**Arl2 – ADP-ribosylation factor-like protein 2 in Mus musculus [Q9D0J4]**

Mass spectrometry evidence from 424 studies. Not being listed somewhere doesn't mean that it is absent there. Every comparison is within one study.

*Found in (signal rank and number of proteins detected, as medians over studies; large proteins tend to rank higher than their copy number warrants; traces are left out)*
• mini-oocytes	no. 430 of 6000 (1 study)
• Hepa 1-6 cells	no. 970 of 6100 (2 studies, 180 to 1800)
• lens fiber cells	no. 600 of 2300 (1 study)
• C2C12 cells	no. 1100 of 6100 (2 studies)
• full-grown oocytes	no. 930 of 3800 (2 studies, 510 to 1300)
• germinal vesicle oocytes	no. 940 of 3800 (2 studies, 800 to 1100)
• neuroblastoma tumor	no. 1400 of 8200 (2 studies, 1200 to 1600)
• midbrain	no. 1100 of 5100 (1 study)
• cortex	no. 1300 of 6700 (1 study)
• tenocytes	no. 1300 of 6200 (1 study)
• MII oocytes	no. 1200 of 5200 (3 studies, 870 to 1500)
• late 2-cell embryo	no. 1200 of 5200 (2 studies, 880 to 1600)
• late 1-cell embryo	no. 1200 of 5200 (2 studies, 880 to 1600)
• iKras PDAC cells	no. 1300 of 5100 (1 study)
• hepatoma cells	no. 1700 of 8600 (1 study)
• oocytes	no. 1100 of 3600 (4 studies, 1100 to 1200)
• pluripotent stem cells	no. 1600 of 7000 (1 study)
• lung adenocarcinoma cells	no. 1400 of 5500 (1 study)
• metaphase II oocytes	no. 760 of 1600 (1 study)
• pancreas	no. 1600 of 7000 (3 studies, 1100 to 3100)
• RAW264.7 cells (Mus musculus with Streptococcus suis)	no. 1000 of 2800 (1 study)
• sciatic nerve	no. 1400 of 5500 (6 studies, 1300 to 2200)
• oocytes and preimplantation embryos	no. 1000 of 2600 (1 study)
• morula	no. 1000 of 2400 (4 studies, 900 to 1600)
• cardiac outflow tract	no. 1600 of 6200 (1 study)
• gonadal adipose tissue	no. 1700 of 6400 (1 study)
• primary myoblasts	no. 1700 of 6000 (1 study)
• AML12 cells	no. 1700 of 5800 (2 studies, 1200 to 2100)
• 2-cell embryo	no. 950 of 1800 (2 studies, 700 to 1200)
• activated splenocytes	no. 1600 of 5000 (1 study)
• primary neurons	no. 2100 of 9200 (1 study)
• spinal cord macrophages	no. 2100 of 8400 (1 study)
• retinal progenitor cells	no. 1600 of 4700 (1 study)
• IMG microglial cells	no. 2000 of 7700 (2 studies, 1700 to 2400)
• small cell lung cancer cells	no. 1800 of 5700 (1 study)
• adipose tissue	no. 1900 of 6500 (1 study)
• 8-cell embryo	no. 1200 of 2400 (3 studies, 800 to 1300)
• γδT17 cells	no. 1900 of 6100 (1 study)
• embryonic fibroblasts	no. 1900 of 5900 (20 studies, middle half 1600 to 2600)
• hypothalamus	no. 2000 of 6300 (5 studies, 1100 to 2800)
• cultured microglia	no. 2100 of 7000 (1 study)
• lens	no. 1400 of 3100 (2 studies, 1300 to 1400)
• spinal cord neural stem cells	no. 1800 of 5400 (1 study)
• 4-cell embryo	no. 1100 of 2000 (3 studies, 680 to 1400)
• hematopoietic progenitor cells	no. 2100 of 6600 (1 study)
• head	no. 1900 of 5800 (1 study)
• skin fibroblasts	no. 1900 of 5400 (1 study)
• peripheral nerve	no. 1400 of 2900 (1 study)
• bone marrow	no. 2200 of 7600 (2 studies, 1900 to 2600)
• visceral adipose tissue	no. 2400 of 8700 (1 study)
• cardiomyocytes	no. 2000 of 5800 (2 studies, 1700 to 2200)
• embryo head	no. 2200 of 7400 (1 study)
• dorsal root ganglion	no. 2300 of 7900 (3 studies, 1500 to 2300)
• 1-cell embryo	no. 1200 of 2000 (2 studies, 750 to 1600)
• B16-F10 cells	no. 2200 of 7400 (1 study)
• glomeruli	no. 2600 of 9700 (1 study)
• Neuro-2a cells	no. 2300 of 7200 (2 studies, 920 to 3600)
• embryo	no. 1900 of 5400 (2 studies, 1300 to 2600)
• splenic red pulp macrophages	no. 2100 of 6400 (1 study)
• MEF cells	no. 1900 of 5100 (1 study)
• 3T3-L1 adipocytes	no. 1500 of 3000 (1 study)
• Hoxb8-derived macrophages	no. 1900 of 5100 (2 studies, 1400 to 2400)
• subcutaneous adipose tissue	no. 2500 of 8700 (1 study)
• peritoneal macrophages	no. 2200 of 6800 (1 study)
• brown adipose tissue	no. 1900 of 4700 (7 studies, 1300 to 3300)
• saliva	no. 1400 of 2700 (1 study)
• B16 cells	no. 2100 of 5600 (1 study)
• C2C12 myotubes	no. 1700 of 3800 (3 studies, 540 to 3300)
• NIH-3T3 cells	no. 2000 of 4900 (7 studies, 1600 to 3600)
• MIN6 cells	no. 2600 of 8300 (1 study)
• brainstem	no. 2000 of 5000 (2 studies, 1300 to 2600)
• anterior presomitic mesoderm	no. 2400 of 7500 (1 study)
• bone marrow-derived macrophages	no. 2200 of 6200 (7 studies, 1900 to 4200)
• somites	no. 2500 of 7500 (1 study)
• calvarial osteoblasts	no. 2000 of 4800 (1 study)
• mast cells	no. 2300 of 6600 (1 study)
• Ba/F3 cells	no. 2000 of 4900 (3 studies, 1400 to 4000)
• nucleus accumbens	no. 1700 of 3400 (2 studies, 1000 to 2400)
• posterior presomitic mesoderm	no. 2500 of 7400 (1 study)
• podocytes	no. 2500 of 7400 (1 study)
• cancer-associated fibroblasts	no. 2200 of 5500 (1 study)
• kidney tubules	no. 2300 of 6100 (2 studies, 2100 to 2500)
• spleen	no. 2600 of 7500 (9 studies, middle half 2400 to 3300)
• cerebellum	no. 2400 of 6600 (5 studies, 2200 to 3900)
• T cells	no. 2500 of 7400 (1 study)
• thalamus	no. 2800 of 8800 (1 study)
• mammary tumor cells	no. 1500 of 2700 (1 study)
• pancreatic epithelial cells	no. 2200 of 5400 (1 study)
• mIMCD-3 cells	no. 2100 of 5100 (2 studies, 1700 to 2500)
• KPK cells	no. 1800 of 3700 (1 study)
• aorta	no. 1900 of 4000 (2 studies)
• pancreatic islets	no. 2800 of 8400 (3 studies, 1900 to 4400)
• pre-B cells	no. 1700 of 3100 (1 study)
• Paneth cells	no. 2100 of 4600 (1 study)
• paw skin	no. 2600 of 6900 (2 studies, 2300 to 2800)
• neocortex	no. 2200 of 5100 (1 study)
• tail tendon	no. 1500 of 2300 (1 study)
• BMA3.1A7 cells	no. 2300 of 5500 (1 study)
• fibroblasts	no. 2800 of 7900 (1 study)
• Paneth cells (Mus musculus with Salmonella enterica)	no. 2100 of 4600 (1 study)
• hippocampal neurons	no. 2700 of 7300 (2 studies, 1800 to 3600)
• jejunum	no. 2300 of 5400 (3 studies, 2000 to 3800)
• large intestine	no. 2700 of 7300 (1 study)
• nucleus pulposus	no. 2100 of 4300 (1 study)
• subcutaneous white adipose tissue	no. 2500 of 6100 (3 studies, 2000 to 3800)
• LM3 cells	no. 2400 of 5800 (1 study)
• kidney	no. 2500 of 5900 (15 studies, middle half 2100 to 2800)
• pancreatic cancer organoids	no. 2300 of 5100 (1 study)
• Th2 cells	no. 2700 of 7200 (2 studies, 1300 to 4100)
• forebrain	no. 2800 of 7600 (1 study)
• activated T cells	no. 1600 of 2300 (1 study)
• LLC cells	no. 2500 of 5500 (1 study)
• inhibitory forebrain neurons	no. 2100 of 3800 (1 study)
• stomach	no. 2900 of 7700 (3 studies, 2400 to 4200)
• hippocampus	no. 2400 of 5300 (21 studies, middle half 2300 to 2900)
• blood progenitor cells	no. 3100 of 8300 (1 study)
• ML-1 cells	no. 2900 of 7000 (1 study)
• muscle satellite cells	no. 1800 of 2700 (1 study)
• brain	no. 2600 of 5900 (24 studies, middle half 2200 to 3500)
• spinal cord	no. 2000 of 3500 (3 studies, 1500 to 2500)
• left ventricle	no. 2400 of 4800 (3 studies, 1900 to 3300)
• astrocytes	no. 2900 of 6800 (2 studies, 2200 to 3600)
• forebrain excitatory neurons	no. 2400 of 4700 (1 study)
• muscle stem cells	no. 2700 of 5900 (2 studies, 2200 to 3200)
• blastocyst	no. 2400 of 4400 (3 studies, 2200 to 2600)
• cortical cultures	no. 2300 of 4200 (1 study)
• pancreatic cancer cells	no. 3000 of 7100 (1 study)
• cortical neurons	no. 2600 of 5500 (7 studies, 1500 to 4300)
• RAW264.7 cells	no. 2600 of 5300 (3 studies, 1700 to 2900)
• BV-2 cells	no. 3000 of 7100 (2 studies, 2100 to 4000)
• muscle	no. 2100 of 3500 (1 study)
• cortical neurons (Mus musculus with West Nile virus)	no. 2500 of 4800 (1 study)
• microglia	no. 2900 of 6300 (7 studies, 2300 to 3200)
• cortical cultures (Mus musculus with Human alphaherpesvirus 1)	no. 2300 of 4100 (1 study)
• lung	no. 2900 of 6600 (11 studies, middle half 2700 to 3600)
• lymph node fibroblastic reticular cells	no. 1900 of 2800 (1 study)
• heart	no. 2500 of 4800 (11 studies, middle half 2200 to 3300)
• CD4+ T cells	no. 3100 of 7100 (7 studies, 2100 to 4400)
• NCU10K cells	no. 2200 of 3600 (1 study)
• CD8+ T cells	no. 3000 of 6800 (10 studies, middle half 2500 to 3300)
• macrophages	no. 2700 of 5500 (2 studies, 1900 to 3500)
• immortalized bone marrow-derived macrophages	no. 2700 of 5400 (2 studies, 2600 to 2800)
• colon	no. 3200 of 7500 (5 studies, 1700 to 4900)
• Y1 cells	no. 2200 of 3400 (1 study)
• embryonic stem cells	no. 2600 of 5100 (22 studies, middle half 2000 to 2900)
• alveolar macrophages	no. 2400 of 4000 (1 study)
• naive CD4+ T cells	no. 2500 of 4500 (1 study)
• cytotoxic T cells	no. 3000 of 6600 (5 studies, 2200 to 3800)
• MutuDC cells	no. 3000 of 6400 (1 study)
• activated B cells	no. 3300 of 7800 (2 studies, 3100 to 3500)
• corpus callosum	no. 2700 of 5100 (2 studies, 2500 to 2900)
• right ventricle	no. 2600 of 4800 (2 studies, 1900 to 3300)
• thymus	no. 3400 of 7900 (2 studies, 3200 to 3500)
• brain endothelial cells	no. 2800 of 5500 (3 studies, 1600 to 3200)
• lung fibroblasts	no. 3200 of 7100 (1 study)
• J774A.1 cells	no. 2900 of 5900 (1 study)
• soleus muscle	no. 2700 of 5000 (3 studies, 1700 to 3100)
• preCFU-E bone marrow progenitors	no. 2500 of 4400 (1 study)
• kidney glomerulus	no. 3600 of 8800 (1 study)
• immortalized macrophages	no. 2700 of 4900 (1 study)
• ovary	no. 3200 of 6900 (2 studies, 2600 to 3800)
• Th17 cells	no. 2200 of 3100 (1 study)
• GT1-7 cells	no. 2400 of 3700 (1 study)
• small intestine epithelium	no. 2500 of 4200 (2 studies, 1900 to 3100)
• cultured hippocampal neurons	no. 2600 of 4400 (1 study)
• gastruloids	no. 2800 of 5000 (1 study)
• CLU177 cells	no. 2500 of 4100 (1 study)
• lung neutrophils	no. 2400 of 3800 (1 study)
• epididymal white adipose tissue	no. 3000 of 5500 (4 studies, 1700 to 3300)
• KP-1 cells	no. 2400 of 3600 (1 study)
• gastrocnemius muscle	no. 2800 of 4700 (2 studies, 2300 to 3200)
• sperm	no. 2700 of 4600 (2 studies, 2700 to 2800)
• gastric epithelial cells	no. 2700 of 4400 (1 study)
• preMegE bone marrow progenitors	no. 2700 of 4200 (1 study)
• marginal zone B cells	no. 2900 of 4900 (1 study)
• splenic marginal zone B cells	no. 2900 of 4900 (1 study)
• submandibular gland	no. 2600 of 3900 (1 study)
• retina	no. 2900 of 4800 (7 studies, 2100 to 4600)
• neural retina	no. 3300 of 6200 (2 studies, 2900 to 3700)
• cerebral cortex	no. 3500 of 6800 (7 studies, 1600 to 5300)
• small intestine	no. 3300 of 6000 (2 studies, 1900 to 4600)
• skeletal muscle	no. 2600 of 3700 (5 studies, 1600 to 3200)
• activated CD4+ T cells	no. 2900 of 4800 (1 study)
• reprogrammed hepatocytes	no. 2600 of 3800 (1 study)
• bone marrow pro/pre-B cells	no. 2800 of 4200 (1 study)
• sublingual gland	no. 2700 of 3900 (1 study)
• spinal cord stem cell cultures	no. 3000 of 4900 (1 study)
• T-cell blasts	no. 2800 of 4100 (1 study)
• Pfa1 cells	no. 2800 of 4100 (1 study)
• testis	no. 3400 of 5900 (7 studies, 920 to 4700)
• thoracic aorta	no. 4000 of 7900 (1 study)
• E0771 cells	no. 3400 of 6000 (1 study)
• dentate gyrus	no. 3100 of 4700 (1 study)
• kidney medullary cells	no. 2900 of 4200 (1 study)
• intestine	no. 4000 of 7800 (2 studies, 3900 to 4100)
• pelvis	no. 3600 of 6100 (1 study)
• Hoxb8 progenitor cells	no. 3200 of 4800 (1 study)
• striatum	no. 3700 of 6100 (4 studies, 1300 to 4300)
• blood myeloid cells	no. 3600 of 6000 (1 study)
• round spermatids	no. 3700 of 6100 (2 studies, 3600 to 3800)
• glomerulus	no. 4000 of 7200 (2 studies, 2900 to 5100)
• cortical astrocytes	no. 3800 of 6500 (1 study)
• spermatocytes	no. 4000 of 7000 (1 study)
• prefrontal cortex	no. 3400 of 5100 (3 studies, 3100 to 4300)
• heart left ventricle	no. 3500 of 5100 (1 study)
• diaphragm	no. 3800 of 6100 (1 study)
• liver	no. 4100 of 6900 (18 studies, middle half 3400 to 4300)
• proximal colon	no. 3800 of 5900 (1 study)
• gonadal white adipocytes	no. 4400 of 7600 (1 study)
• CGR8 cells	no. 3900 of 6000 (1 study)
• lung tumor	no. 3800 of 5500 (1 study)
• NSC-34 cells	no. 4100 of 6300 (1 study)
• AML cells	no. 3800 of 5600 (1 study)
• distal colon	no. 4000 of 6000 (1 study)
• forearm bone	no. 4100 of 6400 (1 study)
• preosteoclasts	no. 3900 of 5600 (1 study)
• N9 microglia	no. 4200 of 6300 (1 study)
• B cells	no. 4100 of 6000 (1 study)
• femur	no. 4200 of 6200 (1 study)
• lymph node T cells	no. 4400 of 7000 (1 study)
• intestinal epithelial cells	no. 4500 of 7300 (1 study)
• spermatogonia	no. 4600 of 7300 (1 study)
• ileum	no. 4300 of 6100 (1 study)
• colon epithelium (Mus musculus with Citrobacter rodentium)	no. 4400 of 6300 (1 study)
• colon epithelial cells	no. 4700 of 6800 (3 studies, 1800 to 5000)

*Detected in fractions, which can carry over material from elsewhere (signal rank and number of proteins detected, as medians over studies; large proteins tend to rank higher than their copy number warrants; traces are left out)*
• mesothelial cells, cytosol	no. 400 of 4200 (1 study)
• mesothelial cells, membranes	no. 620 of 6000 (1 study)
• small intestinal epithelial cells, cytosol	no. 720 of 4900 (1 study)
• bone marrow, cytoplasm	no. 1000 of 7300 (1 study)
• C2C12 cells, cytoplasm	no. 1100 of 6900 (1 study)
• embryonic stem cells, chromatin	no. 1300 of 7900 (1 study)
• brain microvessels, microvascular fragments	no. 1600 of 9100 (1 study)
• stem cells, chromatin	no. 1100 of 4300 (1 study)
• cortical neuron neurites, neurites	no. 1300 of 4500 (1 study)
• bone marrow, membranes	no. 2200 of 8900 (1 study)
• hippocampus, cytosol	no. 2200 of 7800 (1 study)

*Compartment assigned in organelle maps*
• cytoplasm	liver

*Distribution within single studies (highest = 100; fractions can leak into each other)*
• brain 100, kidney 83, liver 43
• gonadal adipose tissue 100, brain 90, subcutaneous white adipose tissue 81, bone marrow 74, down to liver 20
• sciatic nerve 100, dorsal root ganglion 95, dorsal spinal cord 82, paw skin 37
• fractions of neural stem cells: cytosol 100, whole 50, nucleus 17
• fractions of 4T1 cells: blebbisomes 100, large extracellular vesicles 53, small extracellular vesicles 45, 2800 g pellet 26, down to motile vesicles 24

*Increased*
• activated vs naive — primary B cells from mouse lymph nodes — 1.8x (n=3)
• anti-IgM (40 h) vs naive — B cells purified from lymph nodes of adult C57BL/6 mice — 2x (n=3)
• anti-IgM + anti-CD40 (40 h) vs naive — B cells purified from lymph nodes of adult C57BL/6 mice — 2.1x (n=3)
• anti-IgM + anti-CD40 + IL-4 (40 h) vs naive — B cells purified from lymph nodes of adult C57BL/6 mice — 2.2x (n=3)
• anti-IgM + IL-4 (40 h) vs naive — B cells purified from lymph nodes of adult C57BL/6 mice — 1.6x (n=3)
• Emc3 knockout vs floxed control — brown adipose tissue of mice — 1.5x (n=3)
• Citrobacter rodentium infection (14 days) vs uninfected, in epithelial Dhps-deleted mice — isolated colonic epithelial cells of mice — 2.5x (n=3)
• day 3 vs day 0 of reprogramming, wild-type — mouse embryonic fibroblasts and early iPSC colonies during reprogramming with Yamanaka factors — 2.8x (n=3)
• day 3 vs day 0 of reprogramming, CYLD-deficient — mouse embryonic fibroblasts and early iPSC colonies during reprogramming with Yamanaka factors — 2.1x (n=3)
• 72 h of epiblast-like cell induction vs untreated — mouse embryonic stem cells (E14TG2a) differentiated towards epiblast-like cells — 1.6x (n=4)
• COX10 knockout vs wild type — gastrocnemius muscle of adult male mice — 1.8x (n=3)
• postnatal day 1 vs embryonic day 15.5, wild type — whole lenses of postnatal day 1 C57BL/6J mice vs whole lenses of embryonic day 15.5 C57BL/6J mice — 1.5x (n=3)
• hepatocyte-specific Atg7 knockout vs control — cytoplasmic fraction of livers from 3-month-old C57BL/6 mice — 1.7x
• round spermatids vs late diplotene spermatocytes — sorted male germ cells from mouse testis — 2.3x (n=3)

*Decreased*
• blastocyst vs full-grown oocyte — blastocysts from C57BL/6J female x PWK/PhJ male mice, cultured in vitro from 8-cell embryos vs full-grown oocytes of C57BL/6J female mice — 3.8x (n=2)
• 12 weeks high-fat diet vs chow diet, in wild type — brown adipose tissue of mice — 1.8x (n=4)
• DSS colitis day 10 vs healthy — decellularized extracellular matrix of colon from mice — 1.7x (n=5)
• wild-type C. rodentium-attached cells (6 dpi) vs uninfected — EpCAM+ colonic epithelial cells sorted from distal colon of C57BL/6 mice — 1.6x (n=3)
• CRM12 C. rodentium-attached cells (6 dpi) vs uninfected — EpCAM+ colonic epithelial cells sorted from distal colon of C57BL/6 mice — 1.4x (n=3)
• 2iL to serum/LIF for 1 day vs 2iL — mouse E14Tg2a embryonic stem cells — 1.7x (n=3)
• low arginine vs normal arginine medium, both with GCN2iB — mouse MBEC4 brain microvascular endothelial cells — 1.5x (n=3)
• osmotic stress (sucrose 450 mosm/L, 24 h) vs control medium, both mock transfected — mouse embryonic fibroblast (MEF) cells — 1.6x (n=5)
• cycloheximide vs control — mouse NIH/3T3 fibroblasts — 1.6x (n=4)
• zygotene vs leptotene spermatocytes — sorted male germ cells from mouse testis — 1.8x (n=3)

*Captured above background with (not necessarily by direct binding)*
• TMEM192-3xHA anti-HA LysoIP vs untagged background, cells expressing human APOE3 — anti-HA lysosome immunoprecipitates from mouse Neuro-2a neuroblastoma cells — 1500x (n=3)

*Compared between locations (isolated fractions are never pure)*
• MoVes vs small EVs — extracellular vesicles from mouse 4T1 breast cancer cells — 1.6x lower (n=3)
• MoVes vs large EVs — extracellular vesicles from mouse 4T1 breast cancer cells — 2.5x lower (n=3)
• kidney vs liver, ZT10 — Mus musculus nuclear extract — 3.8x higher (n=3)
• liver vs brain — Mus musculus — 2.3x lower (n=2)
• nucleus vs whole cell input — mouse neural stem cells — 2.8x lower (n=4)
• nucleus vs cytosol — mouse neural stem cells — 5.6x lower (n=4)